Title: Proteins co-purifying with V5-tagged leucine aminopeptidase 3 from interferon-treated human A549 cells

Leucine aminopeptidase 3 (LAP3) is a cytosolic aminopeptidase that is induced by interferon. It was expressed with a V5 tag from a doxycycline-inducible vector in human A549 cells. After interferon-alpha treatment (500 U/ml, 16 h), it was pulled down with anti-V5 beads and compared with a V5-EGFP control pull-down.

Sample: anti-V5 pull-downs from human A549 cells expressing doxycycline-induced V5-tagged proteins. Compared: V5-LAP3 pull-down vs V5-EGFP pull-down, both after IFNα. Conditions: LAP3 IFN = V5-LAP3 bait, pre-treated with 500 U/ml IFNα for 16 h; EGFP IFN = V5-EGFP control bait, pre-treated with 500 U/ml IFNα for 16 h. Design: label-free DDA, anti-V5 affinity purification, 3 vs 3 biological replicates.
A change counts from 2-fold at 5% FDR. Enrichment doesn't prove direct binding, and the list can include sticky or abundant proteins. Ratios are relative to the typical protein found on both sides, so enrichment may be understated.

Of 228 proteins tested, 8 were enriched.

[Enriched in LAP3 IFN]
LAP3 (Cytosol aminopeptidase): 1200000x, 3/3 agree.

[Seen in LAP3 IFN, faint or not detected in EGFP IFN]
ISG15 (Ubiquitin-like protein ISG15): 3/3 replicates; SFPQ (Splicing factor, proline- and glutamine-rich): 3/3 replicates; TAF15 (TATA-binding protein-associated factor 2N): 3/3 replicates; S100A4 (Protein S100-A4): 3/3 replicates; PCNA (Proliferating cell nuclear antigen): 3/3 replicates; GANAB (Neutral alpha-glucosidase AB): 3/3 replicates; CWC25 (Pre-mRNA-splicing factor CWC25 homolog): 3/3 replicates.

The ubiquitin-like modifier ISG15, itself strongly interferon-induced, co-purifies with LAP3. This could reflect ISGylation of the bait or binding to ISGylated proteins. Other enriched proteins, such as the nuclear SFPQ, TAF15, PCNA and CWC25, S100A4 and the ER glucosidase GANAB, share no obvious theme with an aminopeptidase.